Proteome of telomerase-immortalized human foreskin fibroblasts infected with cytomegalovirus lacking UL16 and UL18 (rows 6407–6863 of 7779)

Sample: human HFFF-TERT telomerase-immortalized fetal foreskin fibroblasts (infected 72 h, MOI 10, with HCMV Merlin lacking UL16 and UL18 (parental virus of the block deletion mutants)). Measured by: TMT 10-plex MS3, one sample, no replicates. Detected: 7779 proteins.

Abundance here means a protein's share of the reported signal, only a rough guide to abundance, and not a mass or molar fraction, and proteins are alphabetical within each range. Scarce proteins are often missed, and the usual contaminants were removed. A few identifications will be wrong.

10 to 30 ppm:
ABHD6 – Monoacylglycerol lipase ABHD6 [Q9BV23]
ABITRAM – Protein Abitram [Q9NX38]
ACSL5 – Long-chain-fatty-acid--CoA ligase 5 [Q9ULC5]
ACTR6 – Actin-related protein 6 [Q9GZN1]
ADAT1 – tRNA-specific adenosine deaminase 1 [Q9BUB4]
ADAT2 – tRNA-specific adenosine deaminase 2 [Q7Z6V5]
AGFG2 – Arf-GAP domain and FG repeat-containing protein 2 [O95081]
AGMAT – Guanidino acid hydrolase, mitochondrial [Q9BSE5]
AGT – Angiotensinogen [P01019]
AGTPBP1 – Cytosolic carboxypeptidase 1 [Q9UPW5]
AHDC1 – Transcription factor Gibbin [Q5TGY3]
AKT1S1 – Proline-rich AKT1 substrate 1 [Q96B36]
ALG3 – Dol-P-Man:Man(5)GlcNAc(2)-PP-Dol alpha-1,3-mannosyltransferase [Q92685]
ALPK2 – Alpha-protein kinase 2 [Q86TB3]
ANAPC16 – Anaphase-promoting complex subunit 16 [Q96DE5]
ANKIB1 – Ankyrin repeat and IBR domain-containing protein 1 [Q9P2G1]
ANKRD13D – Ankyrin repeat domain-containing protein 13D [Q6ZTN6]
ANKS3 – Ankyrin repeat and SAM domain-containing protein 3 [Q6ZW76]
AP1G2 – AP-1 complex subunit gamma-like 2 [O75843]
AP3M2 – AP-3 complex subunit mu-2 [P53677]
AP5Z1 – AP-5 complex subunit zeta-1 [O43299]
APBA3 – Amyloid-beta A4 precursor protein-binding family A member 3 [O96018]
APPBP2 – Amyloid protein-binding protein 2 [Q92624]
ARID4B – AT-rich interactive domain-containing protein 4B [Q4LE39]
ARL14EP – ARL14 effector protein [Q8N8R7]
ARL6 – ADP-ribosylation factor-like protein 6 [Q9H0F7]
ARNT – Aryl hydrocarbon receptor nuclear translocator [P27540]
ARSL – Arylsulfatase L [P51690]
ASH1L – Histone-lysine N-methyltransferase ASH1L [Q9NR48]
ATG4A – Cysteine protease ATG4A [Q8WYN0]
ATP11A – Phospholipid-transporting ATPase IH [P98196]
ATP13A3 – Polyamine-transporting ATPase 13A3 [Q9H7F0]
ATP5F1EP2 – ATP synthase subunit epsilon-like protein, mitochondrial [Q5VTU8]
ATPAF2 – ATP synthase mitochondrial F1 complex assembly factor 2 [Q8N5M1]
ATRN – Attractin [O75882]
BAK1 – Bcl-2 homologous antagonist/killer [Q16611]
BAZ2A – Bromodomain adjacent to zinc finger domain protein 2A [Q9UIF9]
BBC3 – Bcl-2-binding component 3, isoforms 1/2 [Q9BXH1]
BBS2 – BBSome complex member BBS2 [Q9BXC9]
BNIP3 – BCL2/adenovirus E1B 19 kDa protein-interacting protein 3 [Q12983]
BRCA2 – Breast cancer type 2 susceptibility protein [P51587]
BRPF3 – Bromodomain and PHD finger-containing protein 3 [Q9ULD4]
BTRC – F-box/WD repeat-containing protein 1A [Q9Y297]
C15orf39 – Uncharacterized protein C15orf39 [Q6ZRI6]
C1orf174 – UPF0688 protein C1orf174 [Q8IYL3]
C1QTNF3 – Complement C1q tumor necrosis factor-related protein 3 [Q9BXJ4]
C1R – Complement C1r subcomponent [P00736]
C6orf120 – UPF0669 protein C6orf120 [Q7Z4R8]
C6orf132 – Uncharacterized protein C6orf132 [Q5T0Z8]
C8orf88 – Uncharacterized protein C8orf88 [P0DMB2]
CACNB3 – Voltage-dependent L-type calcium channel subunit beta-3 [P54284]
CAMKMT – Calmodulin-lysine N-methyltransferase [Q7Z624]
CASTOR2 – Cytosolic arginine sensor for mTORC1 subunit 2 [A6NHX0]
CCDC32 – Coiled-coil domain-containing protein 32 [Q9BV29]
CCDC71 – Coiled-coil domain-containing protein 71 [Q8IV32]
CCND1 – G1/S-specific cyclin-D1 [P24385]
CD320 – CD320 antigen [Q9NPF0]
CD99L2 – CD99 antigen-like protein 2 [Q8TCZ2]
CDC25B – M-phase inducer phosphatase 2 [P30305]
CDC42EP5 – Cdc42 effector protein 5 [Q6NZY7]
CDIP1 – Cell death-inducing p53-target protein 1 [Q9H305]
CDK10 – Cyclin-dependent kinase 10 [Q15131]
CDK11A – Cyclin-dependent kinase 11A [Q9UQ88]
CEBPD – CCAAT/enhancer-binding protein delta [P49716]
CENATAC – Centrosomal AT-AC splicing factor [Q86UT8]
CEND1 – Cell cycle exit and neuronal differentiation protein 1 [Q8N111]
CEP152 – Centrosomal protein of 152 kDa [O94986]
CEP295 – Centrosomal protein of 295 kDa [Q9C0D2]
CEP63 – Centrosomal protein of 63 kDa [Q96MT8]
CEP68 – Centrosomal protein of 68 kDa [Q76N32]
CEP76 – Centrosomal protein of 76 kDa [Q8TAP6]
CEPT1 – Choline/ethanolaminephosphotransferase 1 [Q9Y6K0]
CETN3 – Centrin-3 [O15182]
CGNL1 – Cingulin-like protein 1 [Q0VF96]
CHD9 – Chromodomain-helicase-DNA-binding protein 9 [Q3L8U1]
CHEK1 – Serine/threonine-protein kinase Chk1 [O14757]
CHRAC1 – Chromatin accessibility complex protein 1 [Q9NRG0]
CLDND1 – Claudin domain-containing protein 1 [Q9NY35]
CLSTN1 – Calsyntenin-1 [O94985]
CNTLN – Centlein [Q9NXG0]
CNTRL – Centriolin [Q7Z7A1]
COA8 – Cytochrome c oxidase assembly factor 8 [Q96IL0]
COMMD8 – COMM domain-containing protein 8 [Q9NX08]
COMP – Cartilage oligomeric matrix protein [P49747]
COQ6 – Ubiquinone biosynthesis monooxygenase COQ6, mitochondrial [Q9Y2Z9]
COQ8A – Atypical kinase COQ8A, mitochondrial [Q8NI60]
COX11 – Cytochrome c oxidase assembly protein COX11, mitochondrial [Q9Y6N1]
CPM – Carboxypeptidase M [P14384]
CTSF – Cathepsin F [Q9UBX1]
CUSTOS – Protein CUSTOS [Q96C57]
CXCL12 – Stromal cell-derived factor 1 [P48061]
CXorf38 – Uncharacterized protein CXorf38 [Q8TB03]
DAD1 – Dolichyl-diphosphooligosaccharide--protein glycosyltransferase subunit DAD1 [P61803]
DCAF10 – DDB1- and CUL4-associated factor 10 [Q5QP82]
DCAF16 – DDB1- and CUL4-associated factor 16 [Q9NXF7]
DCLK1 – Serine/threonine-protein kinase DCLK1 [O15075]
DCLK2 – Serine/threonine-protein kinase DCLK2 [Q8N568]
DENND1A – DENN domain-containing protein 1A [Q8TEH3]
DENND5A – DENN domain-containing protein 5A [Q6IQ26]
DENND6A – Protein DENND6A [Q8IWF6]
DEPDC5 – GATOR1 complex protein DEPDC5 [O75140]
DGKE – Diacylglycerol kinase epsilon [P52429]
DHFR2 – Dihydrofolate reductase 2, mitochondrial [Q86XF0]
DHRS4L1 – Putative dehydrogenase/reductase SDR family member 4-like 1 [P0CG22]
DIP2A – Disco-interacting protein 2 homolog A [Q14689]
DIS3L – DIS3-like exonuclease 1 [Q8TF46]
DLC1 – Rho GTPase-activating protein 7 [Q96QB1]
DNAAF2 – Protein kintoun [Q9NVR5]
DNAH9 – Dynein axonemal heavy chain 9 [Q9NYC9]
DNAJC25 – DnaJ homolog subfamily C member 25 [Q9H1X3]
DNLZ – DNL-type zinc finger protein [Q5SXM8]
DPAGT1 – UDP-N-acetylglucosamine--dolichyl-phosphate N-acetylglucosaminephosphotransferase [Q9H3H5]
DSTYK – Dual serine/threonine and tyrosine protein kinase [Q6XUX3]
DUS2 – tRNA-dihydrouridine(20) synthase [NAD(P)+]-like [Q9NX74]
EAF1 – ELL-associated factor 1 [Q96JC9]
EDEM2 – ER degradation-enhancing alpha-mannosidase-like protein 2 [Q9BV94]
EEF1AKMT1 – EEF1A lysine methyltransferase 1 [Q8WVE0]
ELAVL4 – ELAV-like protein 4 [P26378]
ELF2 – ETS-related transcription factor Elf-2 [Q15723]
ELMO1 – Engulfment and cell motility protein 1 [Q92556]
ELP6 – Elongator complex protein 6 [Q0PNE2]
EMC6 – ER membrane protein complex subunit 6 [Q9BV81]
EPHB2 – Ephrin type-B receptor 2 [P29323]
EPM2AIP1 – EPM2A-interacting protein 1 [Q7L775]
ETNK1 – Ethanolamine kinase 1 [Q9HBU6]
ETV3 – ETS translocation variant 3 [P41162]
ETV5 – ETS translocation variant 5 [P41161]
EXT1 – Exostosin-1 [Q16394]
FAM117B – Protein FAM117B [Q6P1L5]
FAM135A – Protein FAM135A [Q9P2D6]
FAM241B – Protein FAM241B [Q96D05]
FAM3A – Protein FAM3A [P98173]
FANCD2 – Fanconi anemia group D2 protein [Q9BXW9]
FANCE – Fanconi anemia group E protein [Q9HB96]
FBH1 – F-box DNA helicase 1 [Q8NFZ0]
FBRS – Probable fibrosin-1 [Q9HAH7]
FBXO45 – F-box/SPRY domain-containing protein 1 [P0C2W1]
FBXW8 – F-box/WD repeat-containing protein 8 [Q8N3Y1]
FCGRT – IgG receptor FcRn large subunit p51 [P55899]
FCHSD2 – F-BAR and double SH3 domains protein 2 [O94868]
FEM1B – Protein fem-1 homolog B [Q9UK73]
FGF2 – Fibroblast growth factor 2 [P09038]
FITM2 – Acyl-coenzyme A diphosphatase FITM2 [Q8N6M3]
FLVCR1 – Choline/ethanolamine transporter FLVCR1 [Q9Y5Y0]
FOXC2 – Forkhead box protein C2 [Q99958]
FPGT – Fucose-1-phosphate guanylyltransferase [O14772]
FRMD4A – FERM domain-containing protein 4A [Q9P2Q2]
FRS2 – Fibroblast growth factor receptor substrate 2 [Q8WU20]
FSTL3 – Follistatin-related protein 3 [O95633]
FXN – Frataxin, mitochondrial [Q16595]
FYN – Tyrosine-protein kinase Fyn [P06241]
GAB1 – GRB2-associated-binding protein 1 [Q13480]
GALC – Galactocerebrosidase [P54803]
GALT – Galactose-1-phosphate uridylyltransferase [P07902]
GFOD1 – Glucose-fructose oxidoreductase domain-containing protein 1 [Q9NXC2]
GINS3 – DNA replication complex GINS protein PSF3 [Q9BRX5]
GJA1 – Gap junction alpha-1 protein [P17302]
GLI3 – Transcriptional activator GLI3 [P10071]
GLT8D2 – Glycosyltransferase 8 domain-containing protein 2 [Q9H1C3]
GMNN – Geminin [O75496]
GNAI1 – Guanine nucleotide-binding protein G(i) subunit alpha-1 [P63096]
GNPTAB – N-acetylglucosamine-1-phosphotransferase subunits alpha/beta [Q3T906]
GOLPH3L – Golgi phosphoprotein 3-like [Q9H4A5]
GPAT3 – Glycerol-3-phosphate acyltransferase 3 [Q53EU6]
GPC4 – Glypican-4 [O75487]
GPC6 – Glypican-6 [Q9Y625]
GRAMD1B – Protein Aster-B [Q3KR37]
H3-3A – Histone H3.3 [P84243]
HAAO – 3-hydroxyanthranilate 3,4-dioxygenase [P46952]
HDAC7 – Histone deacetylase 7 [Q8WUI4]
HDHD5 – Haloacid dehalogenase-like hydrolase domain-containing 5 [Q9BXW7]
HEMK2 – Methyltransferase HEMK2 [Q9Y5N5]
HERPUD1 – Homocysteine-responsive endoplasmic reticulum-resident ubiquitin-like domain member 1 protein [Q15011]
HMGXB4 – HMG domain-containing protein 4 [Q9UGU5]
HSD11B1 – 11-beta-hydroxysteroid dehydrogenase 1 [P28845]
HTRA3 – Serine protease HTRA3 [P83110]
IFFO1 – Non-homologous end joining factor IFFO1 [Q0D2I5]
IFNGR1 – Interferon gamma receptor 1 [P15260]
IGFBP2 – Insulin-like growth factor-binding protein 2 [P18065]
IGFBP4 – Insulin-like growth factor-binding protein 4 [P22692]
IL17RA – Interleukin-17 receptor A [Q96F46]
INCENP – Inner centromere protein [Q9NQS7]
ING3 – Inhibitor of growth protein 3 [Q9NXR8]
INPP5B – Type II inositol 1,4,5-trisphosphate 5-phosphatase [P32019]
INTS5 – Integrator complex subunit 5 [Q6P9B9]
ISL2 – Insulin gene enhancer protein ISL-2 [Q96A47]
JARID2 – Protein Jumonji [Q92833]
JUND – Transcription factor JunD [P17535]
KANSL3 – KAT8 regulatory NSL complex subunit 3 [Q9P2N6]
KAT6A – Histone acetyltransferase KAT6A [Q92794]
KATNIP – Katanin-interacting protein [O60303]
KAZN – Kazrin [Q674X7]
KCTD17 – BTB/POZ domain-containing protein KCTD17 [Q8N5Z5]
KDM2B – Lysine-specific demethylase 2B [Q8NHM5]
KDM5B – Lysine-specific demethylase 5B [Q9UGL1]
KDM5D – Lysine-specific demethylase 5D [Q9BY66]
KIF18A – Kinesin-like protein KIF18A [Q8NI77]
KIF3C – Kinesin-like protein KIF3C [O14782]
KIF7 – Kinesin-like protein KIF7 [Q2M1P5]
KLF4 – Krueppel-like factor 4 [O43474]
KXD1 – KxDL motif-containing protein 1 [Q9BQD3]
LATS1 – Serine/threonine-protein kinase LATS1 [O95835]
LCMT2 – tRNA wybutosine-synthesizing protein 4 [O60294]
LIMD2 – LIM domain-containing protein 2 [Q9BT23]
LRRC41 – Leucine-rich repeat-containing protein 41 [Q15345]
LRRC8D – Volume-regulated anion channel subunit LRRC8D [Q7L1W4]
LYST – Lysosomal-trafficking regulator [Q99698]
MAD2L1BP – MAD2L1-binding protein [Q15013]
MAN2A2 – Alpha-mannosidase 2x [P49641]
MANBA – Beta-mannosidase [O00462]
MANBAL – Protein MANBAL [Q9NQG1]
MAP1LC3A – Microtubule-associated protein 1 light chain 3 alpha [Q9H492]
MAP7 – Ensconsin [Q14244]
MAST3 – Microtubule-associated serine/threonine-protein kinase 3 [O60307]
MATN2 – Matrilin-2 [O00339]
MBP – Myelin basic protein [P02686]
MEA1 – Male-enhanced antigen 1 [Q16626]
MED18 – Mediator of RNA polymerase II transcription subunit 18 [Q9BUE0]
MED20 – Mediator of RNA polymerase II transcription subunit 20 [Q9H944]
MED28 – Mediator of RNA polymerase II transcription subunit 28 [Q9H204]
MED9 – Mediator of RNA polymerase II transcription subunit 9 [Q9NWA0]
MEGF8 – Multiple epidermal growth factor-like domains protein 8 [Q7Z7M0]
METTL15 – 12S rRNA N(4)-cytidine methyltransferase METTL15 [A6NJ78]
MFSD6 – Major facilitator superfamily domain-containing protein 6 [Q6ZSS7]
MITD1 – MIT domain-containing protein 1 [Q8WV92]
MITF – Microphthalmia-associated transcription factor [O75030]
MLLT10 – Protein AF-10 [P55197]
MMACHC – Cyanocobalamin reductase / alkylcobalamin dealkylase [Q9Y4U1]
MMS22L – Protein MMS22-like [Q6ZRQ5]
MMTAG2 – Multiple myeloma tumor-associated protein 2 [Q9BU76]
MPDU1 – Mannose-P-dolichol utilization defect 1 protein [O75352]
MPP2 – MAGUK p55 subfamily member 2 [Q14168]
MPP7 – MAGUK p55 subfamily member 7 [Q5T2T1]
MRM2 – rRNA methyltransferase 2, mitochondrial [Q9UI43]
MSANTD2 – Myb/SANT-like DNA-binding domain-containing protein 2 [Q6P1R3]
MTARC2 – Mitochondrial amidoxime reducing component 2 [Q969Z3]
MTERF1 – Transcription termination factor 1, mitochondrial [Q99551]
MTF1 – Metal regulatory transcription factor 1 [Q14872]
MTFMT – Methionyl-tRNA formyltransferase, mitochondrial [Q96DP5]
MTRF1L – Peptide chain release factor 1-like, mitochondrial [Q9UGC7]
NABP2 – SOSS complex subunit B1 [Q9BQ15]
NAT14 – Probable N-acetyltransferase 14 [Q8WUY8]
NAV2 – Neuron navigator 2 [Q8IVL1]
NBEAL2 – Neurobeachin-like protein 2 [Q6ZNJ1]
NCAM1 – Neural cell adhesion molecule 1 [P13591]
NCAPD3 – Condensin-2 complex subunit D3 [P42695]
NCAPG2 – Condensin-2 complex subunit G2 [Q86XI2]
NCK1 – SH2/SH3 adapter protein NCK1 [P16333]
NCOA6 – Nuclear receptor coactivator 6 [Q14686]
NDUFAF3 – NADH dehydrogenase [ubiquinone] 1 alpha subcomplex assembly factor 3 [Q9BU61]
NDUFAF5 – Arginine-hydroxylase NDUFAF5, mitochondrial [Q5TEU4]
NDUFC1 – NADH dehydrogenase [ubiquinone] 1 subunit C1, mitochondrial [O43677]
NEGR1 – Neuronal growth regulator 1 [Q7Z3B1]
NFIX – Nuclear factor 1 X-type [Q14938]
NFKBIE – NF-kappa-B inhibitor epsilon [O00221]
NHEJ1 – Non-homologous end-joining factor 1 [Q9H9Q4]
NID1 – Nidogen-1 [P14543]
NME1 – Nucleoside diphosphate kinase A [P15531]
NMRK1 – Nicotinamide riboside kinase 1 [Q9NWW6]
NOCT – Nocturnin [Q9UK39]
NOPCHAP1 – NOP protein chaperone 1 [Q8N5I9]
NPHP3 – Nephrocystin-3 [Q7Z494]
NR2F2 – COUP transcription factor 2 [P24468]
NSL1 – Kinetochore-associated protein NSL1 homolog [Q96IY1]
NUDT11 – Diphosphoinositol polyphosphate phosphohydrolase 3-beta [Q96G61]
NUDT16L1 – Tudor-interacting repair regulator protein [Q9BRJ7]
NUS1 – Dehydrodolichyl diphosphate synthase complex subunit NUS1 [Q96E22]
OBSL1 – Obscurin-like protein 1 [O75147]
OGFOD2 – 2-oxoglutarate and iron-dependent oxygenase domain-containing protein 2 [Q6N063]
OLFML2A – Olfactomedin-like protein 2A [Q68BL7]
OSCP1 – Protein OSCP1 [Q8WVF1]
OSGEPL1 – tRNA N6-adenosine threonylcarbamoyltransferase, mitochondrial [Q9H4B0]
PAIP2B – Polyadenylate-binding protein-interacting protein 2B [Q9ULR5]
PALM – Paralemmin-1 [O75781]
PARD6G – Partitioning defective 6 homolog gamma [Q9BYG4]
PAXIP1 – PAX-interacting protein 1 [Q6ZW49]
PDF – Peptide deformylase, mitochondrial [Q9HBH1]
PEG10 – Retrotransposon-derived protein PEG10 [Q86TG7]
PHF20 – PHD finger protein 20 [Q9BVI0]
PHF20L1 – PHD finger protein 20-like protein 1 [A8MW92]
PHKG2 – Phosphorylase b kinase gamma catalytic chain, liver/testis isoform [P15735]
PHTF2 – Protein PHTF2 [Q8N3S3]
PIGBOS1 – Protein PIGBOS1 [A0A0B4J2F0]
PITHD1 – PITH domain-containing protein 1 [Q9GZP4]
PLA2G12A – Group XIIA secretory phospholipase A2 [Q9BZM1]
PLCD3 – 1-phosphatidylinositol 4,5-bisphosphate phosphodiesterase delta-3 [Q8N3E9]
PLEK – Pleckstrin [P08567]
PLEKHM1 – Pleckstrin homology domain-containing family M member 1 [Q9Y4G2]
PLXNA2 – Plexin-A2 [O75051]
PMF1 – Polyamine-modulated factor 1 [Q6P1K2]
PNRC1 – Proline-rich nuclear receptor coactivator 1 [Q12796]
POLG – DNA polymerase subunit gamma-1 [P54098]
POLR2L – DNA-directed RNA polymerases I, II, and III subunit RPABC5 [P62875]
PPCDC – Phosphopantothenoylcysteine decarboxylase [Q96CD2]
PPDPF – Pancreatic progenitor cell differentiation and proliferation factor [Q9H3Y8]
PPFIBP2 – Liprin-beta-2 [Q8ND30]
PPM1L – Protein phosphatase 1L [Q5SGD2]
PPP1R15A – Protein phosphatase 1 regulatory subunit 15A [O75807]
PPT2 – Lysosomal thioesterase PPT2 [Q9UMR5]
PRDM10 – PR domain zinc finger protein 10 [Q9NQV6]
PRICKLE1 – Prickle-like protein 1 [Q96MT3]
PRKAG2 – 5'-AMP-activated protein kinase subunit gamma-2 [Q9UGJ0]
PRKCG – Protein kinase C gamma type [P05129]
PRR12 – Proline-rich protein 12 [Q9ULL5]
PRR14 – Proline-rich protein 14 [Q9BWN1]
PRSS8 – Prostasin [Q16651]
PTGES – Prostaglandin E synthase [O14684]
PTK7 – Inactive tyrosine-protein kinase 7 [Q13308]
PTP4A2 – Protein tyrosine phosphatase type IVA 2 [Q12974]
PTPMT1 – Phosphatidylglycerophosphatase and protein-tyrosine phosphatase 1 [Q8WUK0]
PTPRA – Receptor-type tyrosine-protein phosphatase alpha [P18433]
PWWP2A – PWWP domain-containing protein 2A [Q96N64]
RAB43 – Ras-related protein Rab-43 [Q86YS6]
RAC2 – Ras-related C3 botulinum toxin substrate 2 [P15153]
RAD9A – Cell cycle checkpoint control protein RAD9A [Q99638]
RANGRF – Ran guanine nucleotide release factor [Q9HD47]
RASSF2 – Ras association domain-containing protein 2 [P50749]
RBM15B – Putative RNA-binding protein 15B [Q8NDT2]
RBM4B – RNA-binding protein 4B [Q9BQ04]
RBMXL1 – RNA binding motif protein, X-linked-like-1 [Q96E39]
RERE – Arginine-glutamic acid dipeptide repeats protein [Q9P2R6]
REXO1 – RNA exonuclease 1 homolog [Q8N1G1]
RFT1 – Man(5)GlcNAc(2)-PP-dolichol translocation protein RFT1 [Q96AA3]
RFX7 – DNA-binding protein RFX7 [Q2KHR2]
RGN – Regucalcin [Q15493]
RHBDD3 – Rhomboid domain-containing protein 3 [Q9Y3P4]
RIC8B – Chaperone Ric-8B [Q9NVN3]
RMI1 – RecQ-mediated genome instability protein 1 [Q9H9A7]
RNF167 – E3 ubiquitin-protein ligase RNF167 [Q9H6Y7]
RNF175 – RING finger protein 175 [Q8N4F7]
RNF2 – E3 ubiquitin-protein ligase RING2 [Q99496]
RNLS – Renalase [Q5VYX0]
RNPC3 – RNA-binding region-containing protein 3 [Q96LT9]
ROGDI – Protein rogdi homolog [Q9GZN7]
RPAIN – RPA-interacting protein [Q86UA6]
RPL39 – Large ribosomal subunit protein eL39 [P62891]
RPP14 – Ribonuclease P protein subunit p14 [O95059]
RPP21 – Ribonuclease P protein subunit p21 [Q9H633]
RPS6KA5 – Ribosomal protein S6 kinase alpha-5 [O75582]
RPS6KB1 – Ribosomal protein S6 kinase beta-1 [P23443]
S100A2 – Protein S100-A2 [P29034]
SAP30L – Histone deacetylase complex subunit SAP30L [Q9HAJ7]
SBSPON – Somatomedin-B and thrombospondin type-1 domain-containing protein [Q8IVN8]
SCAND1 – SCAN domain-containing protein 1 [P57086]
SDC1 – Syndecan-1 [P18827]
SDHAF4 – Succinate dehydrogenase assembly factor 4, mitochondrial [Q5VUM1]
SDHC – Succinate dehydrogenase cytochrome b560 subunit, mitochondrial [Q99643]
SDR16C5 – Epidermal retinol dehydrogenase 2 [Q8N3Y7]
SEC11C – Signal peptidase complex catalytic subunit SEC11C [Q9BY50]
SELENOF – Selenoprotein F [O60613]
SEMA4D – Semaphorin-4D [Q92854]
SENP5 – Sentrin-specific protease 5 [Q96HI0]
SEPHS2 – Selenide, water dikinase 2 [Q99611]
SFMBT1 – Scm-like with four MBT domains protein 1 [Q9UHJ3]
SFR1 – Swi5-dependent recombination DNA repair protein 1 homolog [Q86XK3]
SFXN4 – Sideroflexin-4 [Q6P4A7]
SGK3 – Serine/threonine-protein kinase Sgk3 [Q96BR1]
SHCBP1 – SHC SH2 domain-binding protein 1 [Q8NEM2]
SIPA1L1 – Signal-induced proliferation-associated 1-like protein 1 [O43166]
SLC12A7 – Solute carrier family 12 member 7 [Q9Y666]
SLC25A30 – Kidney mitochondrial carrier protein 1 [Q5SVS4]
SLC25A46 – Mitochondrial outer membrane protein SLC25A46 [Q96AG3]
SLC35B3 – Adenosine 3'-phospho 5'-phosphosulfate transporter 2 [Q9H1N7]
SLC35C1 – GDP-fucose transporter 1 [Q96A29]
SLC39A11 – Zinc transporter ZIP11 [Q8N1S5]
SLC43A3 – Equilibrative nucleobase transporter 1 [Q8NBI5]
SLC9A7 – Sodium/hydrogen exchanger 7 [Q96T83]
SMAD5 – Mothers against decapentaplegic homolog 5 [Q99717]
SMARCD3 – SWI/SNF-related matrix-associated actin-dependent regulator of chromatin subfamily D member 3 [Q6STE5]
SMPD1 – Sphingomyelin phosphodiesterase [P17405]
SMURF1 – E3 ubiquitin-protein ligase SMURF1 [Q9HCE7]
SNAPC4 – snRNA-activating protein complex subunit 4 [Q5SXM2]
SNX21 – Sorting nexin-21 [Q969T3]
SORT1 – Sortilin [Q99523]
SOX6 – Transcription factor SOX-6 [P35712]
SP2 – Transcription factor Sp2 [Q02086]
SRD5A3 – Polyprenal reductase [Q9H8P0]
ST3GAL1 – CMP-N-acetylneuraminate-beta-galactosamide-alpha-2,3-sialyltransferase 1 [Q11201]
STING1 – Stimulator of interferon genes protein [Q86WV6]
STK32C – Serine/threonine-protein kinase 32C [Q86UX6]
STN1 – CST complex subunit STN1 [Q9H668]
SUCO – SUN domain-containing ossification factor [Q9UBS9]
SULF2 – Extracellular sulfatase Sulf-2 [Q8IWU5]
SYPL1 – Synaptophysin-like protein 1 [Q16563]
TAB3 – TGF-beta-activated kinase 1 and MAP3K7-binding protein 3 [Q8N5C8]
TADA2B – Transcriptional adapter 2-beta [Q86TJ2]
TAF2 – Transcription initiation factor TFIID subunit 2 [Q6P1X5]
TCF12 – Transcription factor 12 [Q99081]
TCHP – Trichoplein keratin filament-binding protein [Q9BT92]
TENT4A – Terminal nucleotidyltransferase 4A [Q5XG87]
TFAP2C – Transcription factor AP-2 gamma [Q92754]
TFR2 – Transferrin receptor protein 2 [Q9UP52]
THAP4 – Peroxynitrite isomerase THAP4 [Q8WY91]
THBS2 – Thrombospondin-2 [P35442]
THBS4 – Thrombospondin-4 [P35443]
TIMM17A – Mitochondrial import inner membrane translocase subunit Tim17-A [Q99595]
TK2 – Thymidine kinase 2, mitochondrial [O00142]
TLE1 – Transducin-like enhancer protein 1 [Q04724]
TMCC3 – Transmembrane and coiled-coil domain protein 3 [Q9ULS5]
TMEM106B – Transmembrane protein 106B [Q9NUM4]
TMEM181 – Transmembrane protein 181 [Q9P2C4]
TMEM38B – Trimeric intracellular cation channel type B [Q9NVV0]
TMEM41A – Transmembrane protein 41A [Q96HV5]
TMEM9B – Transmembrane protein 9B [Q9NQ34]
TNFAIP1 – BTB/POZ domain-containing adapter for CUL3-mediated RhoA degradation protein 2 [Q13829]
TNFAIP8 – Tumor necrosis factor alpha-induced protein 8 [O95379]
TNFAIP8L3 – Tumor necrosis factor alpha-induced protein 8-like protein 3 [Q5GJ75]
TNFRSF11B – Tumor necrosis factor receptor superfamily member 11B [O00300]
TNFRSF1B – Tumor necrosis factor receptor superfamily member 1B [P20333]
TONSL – Tonsoku-like protein [Q96HA7]
TPCN1 – Two pore channel protein 1 [Q9ULQ1]
TPRG1L – Tumor protein p63-regulated gene 1-like protein [Q5T0D9]
TRAF4 – TNF receptor-associated factor 4 [Q9BUZ4]
TRAK1 – Trafficking kinesin-binding protein 1 [Q9UPV9]
TRIM38 – E3 ubiquitin-protein ligase TRIM38 [O00635]
TRIM46 – Tripartite motif-containing protein 46 [Q7Z4K8]
TRPC4AP – Short transient receptor potential channel 4-associated protein [Q8TEL6]
TRPM7 – Transient receptor potential cation channel subfamily M member 7 [Q96QT4]
TRPT1 – tRNA 2'-phosphotransferase 1 [Q86TN4]
TSEN2 – tRNA-splicing endonuclease subunit Sen2 [Q8NCE0]
TTC5 – Tetratricopeptide repeat protein 5 [Q8N0Z6]
TTL – Tubulin--tyrosine ligase [Q8NG68]
TUBB4A – Tubulin beta-4A chain [P04350]
TUBGCP5 – Gamma-tubulin complex component 5 [Q96RT8]
TUSC2 – Tumor suppressor candidate 2 [O75896]
TXNDC16 – Thioredoxin domain-containing protein 16 [Q9P2K2]
TYK2 – Non-receptor tyrosine-protein kinase TYK2 [P29597]
TYW3 – tRNA wybutosine-synthesizing protein 3 homolog [Q6IPR3]
UBE2L6 – Ubiquitin/ISG15-conjugating enzyme E2 L6 [O14933]
UBE3B – Ubiquitin-protein ligase E3B [Q7Z3V4]
UBOX5 – RING finger protein 37 [O94941]
UL140 – Protein UL140 [F5HCK7] from Human cytomegalovirus
ULBP3 – UL16-binding protein 3 [Q9BZM4]
US10 – Membrane glycoprotein US10 [F5HFJ7] from Human cytomegalovirus
US14 – Membrane protein US14 [F5HD92] from Human cytomegalovirus
US28 – Envelope protein US28 [F5HF62] from Human cytomegalovirus
US32 – Protein US32 [F5HD03] from Human cytomegalovirus
USP13 – Ubiquitin carboxyl-terminal hydrolase 13 [Q92995]
USP20 – Ubiquitin carboxyl-terminal hydrolase 20 [Q9Y2K6]
VAMP1 – Vesicle-associated membrane protein 1 [P23763]
WDR53 – WD repeat-containing protein 53 [Q7Z5U6]
WDR73 – Integrator complex assembly factor WDR73 [Q6P4I2]
WWOX – WW domain-containing oxidoreductase [Q9NZC7]
XIRP1 – Xin actin-binding repeat-containing protein 1 [Q702N8]
XPC – DNA repair protein complementing XP-C cells [Q01831]
XPO6 – Exportin-6 [Q96QU8]
XPR1 – Solute carrier family 53 member 1 [Q9UBH6]
YEATS2 – YEATS domain-containing protein 2 [Q9ULM3]
ZBTB17 – Zinc finger and BTB domain-containing protein 17 [Q13105]
ZC3H6 – Zinc finger CCCH domain-containing protein 6 [P61129]
ZDHHC5 – Palmitoyltransferase ZDHHC5 [Q9C0B5]
ZEB1 – Zinc finger E-box-binding homeobox 1 [P37275]
ZMIZ2 – Zinc finger MIZ domain-containing protein 2 [Q8NF64]
ZNF407 – Zinc finger protein 407 [Q9C0G0]
ZNF654 – Zinc finger protein 654 [Q8IZM8]
ZNF668 – Zinc finger protein 668 [Q96K58]
ZNHIT3 – Zinc finger HIT domain-containing protein 3 [Q15649]